## Homo sapiens MTMR2 Phosphatidylinositol-3,5-bisphosphate 3-phosphatase MTMR2 (entries 1 to 168 of 337)

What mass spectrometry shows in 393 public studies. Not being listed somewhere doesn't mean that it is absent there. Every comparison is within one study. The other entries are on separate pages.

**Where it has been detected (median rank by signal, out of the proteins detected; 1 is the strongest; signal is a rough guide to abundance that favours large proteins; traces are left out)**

- femoral artery; rank 340 of 3600 (1 study)
- perirhinal cortex; rank 900 of 4900 (1 study)
- Caco-2 cells; rank 1300 of 6800 (3 studies, 610 to 4800)
- ES-2 cells; rank 1100 of 4800 (1 study)
- iPSC-derived dopaminergic neurons; rank 1500 of 8800 (1 study)
- CA1 region of hippocampus; rank 1200 of 5300 (1 study)
- entorhinal cortex; rank 1400 of 4800 (1 study)
- prefrontal cortex; rank 2100 of 8500 (1 study)
- brain; rank 1600 of 5100 (3 studies, 1500 to 2600)
- Hs 578T cells; rank 1800 of 5600 (2 studies, 790 to 2800)
- LM3 cells; rank 1700 of 5300 (1 study)
- KURAMOCHI cells; rank 1700 of 5100 (1 study)
- premotor cortex; rank 1500 of 3700 (1 study)
- white matter; rank 1500 of 3600 (3 studies, 1000 to 2400)
- synovial membrane; rank 2100 of 7000 (1 study)
- CaOV3 cells; rank 1800 of 5000 (1 study)
- IGROV1 cells; rank 1900 of 5200 (1 study)
- cerebral cortex; rank 1900 of 5500 (5 studies, 1600 to 2500)
- Ramos cells; rank 2200 of 6800 (1 study)
- articular chondrocytes; rank 2300 of 7200 (1 study)
- iPSC-derived neuronal cells; rank 2400 of 7600 (1 study)
- SaOS-2 cells; rank 2300 of 7000 (1 study)
- temporal cortex; rank 1900 of 4800 (2 studies, 1600 to 2200)
- OVSAHO cells; rank 2000 of 5000 (1 study)
- melanoma cells; rank 2500 of 7400 (1 study)
- induced neurons; rank 2600 of 7600 (3 studies, 2300 to 2800)
- RC-K8 cells; rank 2700 of 7800 (1 study)
- neural progenitor cells; rank 2600 of 7500 (2 studies, 2300 to 3000)
- dermal microvascular endothelial cells; rank 2500 of 6700 (2 studies, 2100 to 2900)
- osteosarcoma cells; rank 2600 of 7100 (1 study)
- MAST109 cells; rank 2900 of 8700 (1 study)
- Mast97 cells; rank 2900 of 8700 (1 study)
- hippocampus; rank 2000 of 4200 (3 studies, 1400 to 2100)
- motor cortex; rank 1700 of 3000 (1 study)
- liver endothelial cells; rank 2900 of 8400 (1 study)
- kidney endothelial cells; rank 2900 of 8500 (1 study)
- D283 Med cells; rank 3100 of 9600 (1 study)
- A2780 cells; rank 2700 of 7300 (3 studies, 2300 to 4500)
- Caki-2 cells; rank 1800 of 3300 (1 study)
- brain endothelial cells; rank 3000 of 8500 (1 study)
- brainstem; rank 2000 of 4000 (1 study)
- SK-N-BE(2) cells; rank 2800 of 7600 (1 study)
- endothelial colony forming cells; rank 3000 of 8300 (1 study)
- LX-2 cells; rank 2800 of 7300 (2 studies, 2700 to 2900)
- iPSC-derived neurons; rank 2800 of 7500 (4 studies, 2000 to 3900)
- medulloblastoma tumor; rank 3000 of 8300 (1 study)
- KCNR cells; rank 3100 of 8700 (1 study)
- platelets; rank 2000 of 3500 (3 studies, 1600 to 2200)
- substantia nigra; rank 2300 of 5000 (2 studies, 1800 to 2800)
- cardiac endothelial cells; rank 3000 of 8400 (1 study)
- liver; rank 2600 of 5900 (4 studies, 1400 to 4800)
- mesangial cells; rank 2800 of 6800 (1 study)
- QBI-293 cells; rank 2800 of 7000 (1 study)
- HT-29 cells; rank 3100 of 8300 (4 studies, 2700 to 4700)
- frontal cortex; rank 2200 of 4100 (3 studies, 1200 to 2500)
- lung endothelial cells; rank 3100 of 8500 (1 study)
- bone marrow mesenchymal stem cells; rank 2800 of 7100 (1 study)
- blood outgrowth endothelial cells; rank 3100 of 8300 (1 study)
- cervical squamous cell carcinoma cells; rank 2700 of 6300 (1 study)
- osteoblasts; rank 2900 of 7100 (1 study)
- T47D cells; rank 2600 of 5900 (1 study)
- aortic endothelial cells; rank 3200 of 8600 (1 study)
- dorsolateral prefrontal cortex; rank 1800 of 2800 (1 study)
- granulosa cells; rank 2500 of 5200 (2 studies, 2000 to 3000)
- kidney tubular epithelial cells; rank 3400 of 9200 (1 study)
- HFFF-TERT fibroblasts; rank 2900 of 6900 (2 studies, 2800 to 3000)
- HMC3 cells; rank 3200 of 8200 (1 study)
- hESC-derived organoids; rank 3000 of 7200 (1 study)
- sensorimotor cortex; rank 2000 of 3200 (1 study)
- IMR-90 cells; rank 3100 of 7500 (1 study)
- HFFF-TERT fibroblasts (Homo sapiens with Vaccinia virus); rank 3000 of 6900 (2 studies, 2800 to 3100)
- mesenchymal stem cells; rank 3100 of 7500 (1 study)
- neuroblastoma cells; rank 2200 of 3800 (1 study)
- iPSC-derived cortical neurons; rank 2400 of 4600 (1 study)
- HPAC cells; rank 2800 of 6100 (1 study)
- PEO1 cells; rank 2900 of 6300 (1 study)
- middle temporal gyrus; rank 2100 of 3200 (1 study)
- Flp-In T-REx 293 cells; rank 3300 of 8300 (1 study)
- JHOC-5 cells; rank 3000 of 6900 (2 studies, 1200 to 4800)
- lymphoma cell lines; rank 3500 of 9100 (1 study)
- SCaBER cells; rank 2700 of 5400 (1 study)
- SUM159PT cells; rank 3000 of 6400 (3 studies, 2200 to 3600)
- HUVEC; rank 3200 of 7500 (4 studies, 3000 to 3700)
- choroid plexus organoids; rank 3000 of 6300 (1 study)
- trophectoderm-like cells; rank 3500 of 8600 (1 study)
- U2OS cells; rank 3300 of 7500 (8 studies, middle half 2600 to 4200)
- glioblastoma cells; rank 3300 of 7200 (3 studies, 3100 to 3900)
- NCI-H1975 cells; rank 3500 of 7900 (1 study)
- cerebellum; rank 2400 of 3700 (3 studies, 2300 to 2500)
- MFM223 and MDA-MB-231 cells; rank 3200 of 6900 (1 study)
- hTERT RPE-1 cells; rank 3400 of 7800 (2 studies, 2700 to 4200)
- cerebral organoids; rank 3300 of 7200 (4 studies, 2300 to 5300)
- HFFF-TERT fibroblasts (Homo sapiens with human cytomegalovirus); rank 3000 of 5800 (1 study)
- RKO cells; rank 3300 of 7000 (5 studies, 3200 to 4200)
- induced pluripotent stem cells; rank 3500 of 7800 (11 studies, middle half 3300 to 3900)
- BT-474 cells; rank 3500 of 8000 (2 studies, 3200 to 3800)
- RD cells; rank 3500 of 7700 (2 studies, 3400 to 3500)
- sperm; rank 3300 of 6800 (2 studies, 2800 to 3800)
- NCI-H1650 cells; rank 2300 of 3300 (1 study)
- giant cell tumor of bone cells; rank 3400 of 7000 (1 study)
- BT-20 cells; rank 3600 of 8100 (1 study)
- MM.1S cells; rank 3400 of 7000 (3 studies, 3000 to 4000)
- breast; rank 3500 of 7300 (1 study)
- BE(2)-C cells; rank 3500 of 7400 (1 study)
- cholangiocytes; rank 3500 of 7500 (1 study)
- medulloblastoma; rank 3600 of 7700 (2 studies, 2900 to 4300)
- T24 cells; rank 3600 of 7700 (2 studies, 3500 to 3800)
- pancreatic cancer cell lines; rank 2400 of 3500 (1 study)
- iPSC-derived midbrain dopaminergic neurons; rank 3400 of 6800 (2 studies, 3300 to 3500)
- iPSC-derived astrocytes (Homo sapiens with JC polyomavirus); rank 3600 of 7600 (1 study)
- KM12 cells; rank 3400 of 6700 (1 study)
- iPSC-derived retinal pigment epithelium; rank 3600 of 7600 (1 study)
- A375 cells; rank 3700 of 8000 (5 studies, 2800 to 5500)
- KBM-7 cells; rank 3600 of 7500 (1 study)
- iPSC-derived cardiomyocytes; rank 3900 of 8800 (2 studies, 2800 to 5000)
- SW480 cells; rank 3900 of 8500 (3 studies, 2700 to 5200)
- skin fibroblasts; rank 3600 of 7300 (2 studies, 2700 to 4500)
- MEG-01 cells; rank 3600 of 7300 (2 studies)
- foreskin fibroblasts; rank 3600 of 7200 (1 study)
- dentate gyrus; rank 2900 of 4900 (1 study)
- EA.hy926 cells; rank 3700 of 7900 (2 studies, 3400 to 4100)
- keratinocytes; rank 3000 of 4900 (1 study)
- HaCaT cells; rank 3900 of 8400 (3 studies, 3300 to 4400)
- SH-SY5Y cells; rank 3800 of 8000 (10 studies, middle half 3500 to 4100)
- HCCLM3 cells; rank 3300 of 5800 (1 study)
- MCF10A cells; rank 3700 of 7400 (3 studies, 3300 to 4600)
- prostate cancer cells; rank 4200 of 9600 (1 study)
- OVCAR-8 cells; rank 3400 of 6300 (2 studies, 3300 to 3600)
- brain microvascular endothelial cells; rank 3200 of 5300 (3 studies, 3100 to 3400)
- SK-N-SH cells (Homo sapiens with Severe acute respiratory syndrome coronavirus 2); rank 3000 of 4600 (1 study)
- HAP1 cells; rank 3700 of 7100 (9 studies, middle half 3600 to 4200)
- EGI-1 cells; rank 3300 of 5800 (1 study)
- A549-ACE2 cells (Homo sapiens with Severe acute respiratory syndrome coronavirus 2); rank 3500 of 6300 (1 study)
- neural stem cells; rank 4000 of 8400 (2 studies)
- BJ-5ta cells; rank 3500 of 6400 (1 study)
- iPSC-derived macrophages; rank 4200 of 9100 (1 study)
- MCF-7 cells; rank 3800 of 7400 (5 studies, 2100 to 4800)
- TIG-3 cells; rank 3600 of 6700 (1 study)
- BLM cells; rank 3900 of 7700 (1 study)
- WM239A cells; rank 3800 of 7200 (1 study)
- Ewing sarcoma cells; rank 3800 of 7300 (1 study)
- endothelial cells; rank 2900 of 4300 (1 study)
- ARPE-19 cells; rank 3600 of 6600 (2 studies, 3000 to 4200)
- MEL202 R625G-DEG cells; rank 4000 of 7900 (1 study)
- SW1990 cells; rank 3800 of 7000 (1 study)
- Panc-1 cells; rank 3700 of 6600 (5 studies, 3400 to 4200)
- 1BR3-hTERT cells; rank 3900 of 7400 (1 study)
- Flp-In 293 cells; rank 4000 of 7700 (1 study)
- Jurkat cells; rank 3900 of 7500 (7 studies, 3400 to 5000)
- skin tumor; rank 3700 of 6500 (1 study)
- lung microvascular endothelial cells; rank 3100 of 4600 (1 study)
- HUVEC-CS cells; rank 3500 of 5900 (1 study)
- embryoid bodies; rank 3900 of 7200 (1 study)
- NCI-H292 cells; rank 3500 of 6000 (1 study)
- placenta barrier model; rank 3800 of 7000 (1 study)
- cortical organoids; rank 3200 of 4900 (3 studies, 2400 to 3300)
- Panc 10.05 cells; rank 3400 of 5500 (1 study)
- THP-1 macrophages; rank 3900 of 7100 (1 study)
- K562 cells; rank 4100 of 7700 (7 studies, 2900 to 4700)
- iPSC-derived neural cells; rank 4200 of 8300 (1 study)
- A549-ACE2 cells; rank 3700 of 6300 (1 study)
- H441 cells; rank 4100 of 7700 (2 studies, 3400 to 4800)
- NT2-D1 cells; rank 3300 of 4800 (1 study)
- SK-MEL-147 cells; rank 4200 of 8000 (1 study)
- PNT1A cells; rank 3400 of 5300 (1 study)
- soleus muscle; rank 3600 of 5800 (1 study)
- GAMG cells; rank 3800 of 6600 (1 study)
- A673 cells; rank 3800 of 6300 (1 study)